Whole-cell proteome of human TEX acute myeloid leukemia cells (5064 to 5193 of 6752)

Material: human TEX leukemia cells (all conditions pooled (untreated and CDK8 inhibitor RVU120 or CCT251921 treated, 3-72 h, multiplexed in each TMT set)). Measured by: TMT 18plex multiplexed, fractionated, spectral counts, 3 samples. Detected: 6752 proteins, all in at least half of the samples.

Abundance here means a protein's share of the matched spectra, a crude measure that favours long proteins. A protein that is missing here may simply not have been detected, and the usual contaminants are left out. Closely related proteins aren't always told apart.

| rank | gene name | protein id | protein name | share (ppm) |
| --- | --- | --- | --- | --- |
| 5064 | PGK2 | P07205 | Phosphoglycerate kinase 2 | 33 |
| 5065 | DDX60L | Q5H9U9 | Probable ATP-dependent RNA helicase DDX60-like | 33 |
| 5066 | MND1 | Q9BWT6 | Meiotic nuclear division protein 1 homolog | 33 |
| 5067 | DUSP11 | O75319 | RNA/RNP complex-1-interacting phosphatase | 33 |
| 5068 | PROSER2 | Q86WR7 | Proline and serine-rich protein 2 | 33 |
| 5069 | JAGN1 | Q8N5M9 | Protein jagunal homolog 1 | 33 |
| 5070 | NR2C2AP | Q86WQ0 | Nuclear receptor 2C2-associated protein | 33 |
| 5071 | ITM2C | Q9NQX7 | Integral membrane protein 2C | 33 |
| 5072 | TNRC18 | O15417 | Trinucleotide repeat-containing gene 18 protein | 33 |
| 5073 | WDR45B | Q5MNZ6 | WD repeat domain phosphoinositide-interacting protein 3 | 33 |
| 5074 | RNF13 | O43567 | E3 ubiquitin-protein ligase RNF13 | 33 |
| 5075 | MTMR9 | Q96QG7 | Myotubularin-related protein 9 | 33 |
| 5076 | EVPL | Q92817 | Envoplakin | 33 |
| 5077 | TMED8 | Q6PL24 | Protein TMED8 | 33 |
| 5078 | ICE2 | Q659A1 | Little elongation complex subunit 2 | 33 |
| 5079 | LRRC7/ERBIN | Q96NW7 | Leucine-rich repeat-containing protein 7 | 33 |
| 5080 | DAP | P51397 | Death-associated protein 1 | 33 |
| 5081 | MOSPD2 | Q8NHP6 | Motile sperm domain-containing protein 2 | 33 |
| 5082 | TOR3A | Q9H497 | Torsin-3A | 30 |
| 5083 | DHRS11 | Q6UWP2 | Dehydrogenase/reductase SDR family member 11 | 30 |
| 5084 | PARVB/PARVA | Q9HBI1 | Beta-parvin | 30 |
| 5085 | MTMR1 | Q13613 | Phosphatidylinositol-3-phosphate phosphatase MTMR1 | 30 |
| 5086 | EEF1AKMT4/EEF1AKMT4-ECE2 | P0DPD7 | EEF1A lysine methyltransferase 4 | 30 |
| 5087 | TREX1 | Q9NSU2 | Three-prime repair exonuclease 1 | 30 |
| 5088 | B3GALT6 | Q96L58 | Beta-1,3-galactosyltransferase 6 | 30 |
| 5089 | ATRIP | Q8WXE1 | ATR-interacting protein | 30 |
| 5090 | ELOA | Q14241 | Elongin-A | 30 |
| 5091 | GDE1 | Q9NZC3 | Glycerophosphodiester phosphodiesterase 1 | 30 |
| 5092 | MARK2/MARK4 | Q7KZI7 | Serine/threonine-protein kinase MARK2 | 30 |
| 5093 | SDE2 | Q6IQ49 | Splicing regulator SDE2 | 30 |
| 5094 | NANP | Q8TBE9 | N-acylneuraminate-9-phosphatase | 30 |
| 5095 | DNAH11/DNAH17 | Q96DT5 | Dynein axonemal heavy chain 11 | 30 |
| 5096 | ZBTB9 | Q96C00 | Zinc finger and BTB domain-containing protein 9 | 30 |
| 5097 | ZBTB17 | Q13105 | Zinc finger and BTB domain-containing protein 17 | 30 |
| 5098 | DMXL2 | Q8TDJ6 | DmX-like protein 2 | 30 |
| 5099 | ARMC10 | Q8N2F6 | Armadillo repeat-containing protein 10 | 30 |
| 5100 | STX10 | O60499 | Syntaxin-10 | 30 |
| 5101 | GNG2 | P59768 | Guanine nucleotide-binding protein G(I)/G(S)/G(O) subunit gamma-2 | 30 |
| 5102 | RASAL2 | Q9UJF2 | Ras GTPase-activating protein nGAP | 30 |
| 5103 | PLAU | P00749 | Urokinase-type plasminogen activator | 30 |
| 5104 | RIOX1 | Q9H6W3 | Ribosomal oxygenase 1 | 30 |
| 5105 | TAF8 | Q7Z7C8 | Transcription initiation factor TFIID subunit 8 | 30 |
| 5106 | TSC1 | Q92574 | Hamartin | 30 |
| 5107 | FKRP | Q9H9S5 | Ribitol 5-phosphate transferase FKRP | 30 |
| 5108 | TANGO2 | Q6ICL3 | Transport and Golgi organization protein 2 homolog | 30 |
| 5109 | TCF3 | P15923 | Transcription factor E2-alpha | 30 |
| 5110 | POLR3D | P05423 | DNA-directed RNA polymerase III subunit RPC4 | 30 |
| 5111 | ERGIC2 | Q96RQ1 | Endoplasmic reticulum-Golgi intermediate compartment protein 2 | 30 |
| 5112 | JADE3 | Q92613 | Protein Jade-3 | 30 |
| 5113 | LETMD1 | Q6P1Q0 | LETM1 domain-containing protein 1 | 30 |
| 5114 | AP1S2 | P56377 | AP-1 complex subunit sigma-2 | 30 |
| 5115 | TNKS/TNKS2 | O95271 | Poly [ADP-ribose] polymerase tankyrase-1 | 30 |
| 5116 | LPCAT3 | Q6P1A2 | Lysophospholipid acyltransferase 5 | 30 |
| 5117 | LGALS12 | Q96DT0 | Galectin-12 | 30 |
| 5118 | MEIS3P1/MEIS3P2/MEIS1/… | A6NDR6 | Putative homeobox protein Meis3-like 1 | 30 |
| 5119 | ABL1 | P00519 | Tyrosine-protein kinase ABL1 | 30 |
| 5120 | ARPP19 | P56211 | cAMP-regulated phosphoprotein 19 | 30 |
| 5121 | ECT2 | Q9H8V3 | Protein ECT2 | 30 |
| 5122 | NEB | P20929 | Nebulin | 30 |
| 5123 | BTBD2 | Q9BX70 | BTB/POZ domain-containing protein 2 | 30 |
| 5124 | TAOK2 | Q9UL54 | Serine/threonine-protein kinase TAO2 | 30 |
| 5125 | UBAP1 | Q9NZ09 | Ubiquitin-associated protein 1 | 30 |
| 5126 | IRAK3 | Q9Y616 | Interleukin-1 receptor-associated kinase 3 | 30 |
| 5127 | DCAF5 | Q96JK2 | DDB1- and CUL4-associated factor 5 | 30 |
| 5128 | C14orf119 | Q9NWQ9 | Uncharacterized protein C14orf119 | 30 |
| 5129 | TLN2 | Q9Y4G6 | Talin-2 | 30 |
| 5130 | PPCDC | Q96CD2 | Phosphopantothenoylcysteine decarboxylase | 30 |
| 5131 | DPAGT1 | Q9H3H5 | UDP-N-acetylglucosamine--dolichyl-phosphate N-acetylglucosaminephosphotransferase | 30 |
| 5132 | FAM161B | Q96MY7 | Protein FAM161B | 30 |
| 5133 | ITGAV | P06756 | Integrin alpha-V | 30 |
| 5134 | DAD1 | P61803 | Dolichyl-diphosphooligosaccharide--protein glycosyltransferase subunit DAD1 | 30 |
| 5135 | RIMOC1 | A6NDU8 | RAB7A-interacting MON1-CCZ1 complex subunit 1 | 30 |
| 5136 | TTC13 | Q8NBP0 | Tetratricopeptide repeat protein 13 | 30 |
| 5137 | USE1 | Q9NZ43 | Vesicle transport protein USE1 | 30 |
| 5138 | SLC38A1 | Q9H2H9 | Sodium-coupled neutral amino acid symporter 1 | 30 |
| 5139 | NFU1 | Q9UMS0 | NFU1 iron-sulfur cluster scaffold homolog, mitochondrial | 30 |
| 5140 | BORCS7 | Q96B45 | BLOC-1-related complex subunit 7 | 30 |
| 5141 | GTF2H5 | Q6ZYL4 | General transcription factor IIH subunit 5 | 30 |
| 5142 | SCARB2 | Q14108 | Lysosome membrane protein 2 | 30 |
| 5143 | IPO13 | O94829 | Importin-13 | 30 |
| 5144 | PDLIM1 | O00151 | PDZ and LIM domain protein 1 | 30 |
| 5145 | SMYD5 | Q6GMV2 | Protein-lysine N-trimethyltransferase SMYD5 | 30 |
| 5146 | ST7L/ST7 | Q8TDW4 | Suppressor of tumorigenicity 7 protein-like | 30 |
| 5147 | ZBTB37/ZBTB34 | Q5TC79 | Zinc finger and BTB domain-containing protein 37 | 30 |
| 5148 | ZFAND1 | Q8TCF1 | AN1-type zinc finger protein 1 | 30 |
| 5149 | RMI1 | Q9H9A7 | RecQ-mediated genome instability protein 1 | 30 |
| 5150 | SUPT7L | O94864 | STAGA complex 65 subunit gamma | 30 |
| 5151 | STK25 | O00506 | Serine/threonine-protein kinase 25 | 30 |
| 5152 | HSBP1 | O75506 | Heat shock factor-binding protein 1 | 30 |
| 5153 | UNG | P13051 | Uracil-DNA glycosylase | 30 |
| 5154 | MEGF8 | Q7Z7M0 | Multiple epidermal growth factor-like domains protein 8 | 30 |
| 5155 | RETREG2 | Q8NC44 | Reticulophagy regulator 2 | 30 |
| 5156 | TMEM160 | Q9NX00 | Transmembrane protein 160 | 30 |
| 5157 | SESN2 | P58004 | Sestrin-2 | 30 |
| 5158 | BCKDK | O14874 | Branched-chain alpha-ketoacid dehydrogenase kinase | 30 |
| 5159 | TSPAN14 | Q8NG11 | Tetraspanin-14 | 30 |
| 5160 | GIMAP1 | Q8WWP7 | GTPase IMAP family member 1 | 30 |
| 5161 | MRC2 | Q9UBG0 | C-type mannose receptor 2 | 30 |
| 5162 | UBAC1 | Q9BSL1 | Ubiquitin-associated domain-containing protein 1 | 30 |
| 5163 | OBI1 | Q5W0B1 | ORC ubiquitin ligase 1 | 30 |
| 5164 | CRELD1 | Q96HD1 | Protein disulfide isomerase CRELD1 | 30 |
| 5165 | ERI3 | O43414 | ERI1 exoribonuclease 3 | 30 |
| 5166 | ATP5MK | Q96IX5 | ATP synthase F(0) complex subunit k, mitochondrial | 30 |
| 5167 | FAM171A1 | Q5VUB5 | Protein FAM171A1 | 30 |
| 5168 | APOBEC3F | Q8IUX4 | DNA dC->dU-editing enzyme APOBEC-3F | 30 |
| 5169 | WDR59 | Q6PJI9 | GATOR2 complex protein WDR59 | 30 |
| 5170 | DHX32 | Q7L7V1 | Putative pre-mRNA-splicing factor ATP-dependent RNA helicase DHX32 | 30 |
| 5171 | NOMO1 | Q15155 | BOS complex subunit NOMO1 | 30 |
| 5172 | NFATC3 | Q12968 | Nuclear factor of activated T-cells, cytoplasmic 3 | 30 |
| 5173 | CDK8 | P49336 | Cyclin-dependent kinase 8 | 30 |
| 5174 | GPS2 | Q13227 | G protein pathway suppressor 2 | 30 |
| 5175 | SLC39A14 | Q15043 | Metal cation symporter ZIP14 | 30 |
| 5176 | APOO | Q9BUR5 | MICOS complex subunit MIC26 | 30 |
| 5177 | CD4 | P01730 | T-cell surface glycoprotein CD4 | 30 |
| 5178 | TCEAL1 | Q15170 | Transcription elongation factor A protein-like 1 | 30 |
| 5179 | PLEKHF2 | Q9H8W4 | Pleckstrin homology domain-containing family F member 2 | 30 |
| 5180 | PTPMT1 | Q8WUK0 | Phosphatidylglycerophosphatase and protein-tyrosine phosphatase 1 | 30 |
| 5181 | PEDS1 | A5PLL7 | Plasmanylethanolamine desaturase 1 | 30 |
| 5182 | MAVS | Q7Z434 | Mitochondrial antiviral-signaling protein | 30 |
| 5183 | MRM3 | Q9HC36 | rRNA methyltransferase 3, mitochondrial | 30 |
| 5184 | FPGS | Q05932 | Folylpolyglutamate synthase, mitochondrial | 30 |
| 5185 | REEP6 | Q96HR9 | Receptor expression-enhancing protein 6 | 30 |
| 5186 | CTNNBIP1 | Q9NSA3 | Beta-catenin-interacting protein 1 | 30 |
| 5187 | SHCBP1 | Q8NEM2 | SHC SH2 domain-binding protein 1 | 30 |
| 5188 | RBPMS2/RBPMS | Q6ZRY4 | RNA-binding protein with multiple splicing 2 | 30 |
| 5189 | IREB2 | P48200 | Iron-responsive element-binding protein 2 | 30 |
| 5190 | DPH5 | Q9H2P9 | Diphthine methyl ester synthase | 30 |
| 5191 | SELENON | Q9NZV5 | Selenoprotein N | 30 |
| 5192 | NDFIP1 | Q9BT67 | NEDD4 family-interacting protein 1 | 30 |
| 5193 | CD34 | P28906 | Hematopoietic progenitor cell antigen CD34 | 30 |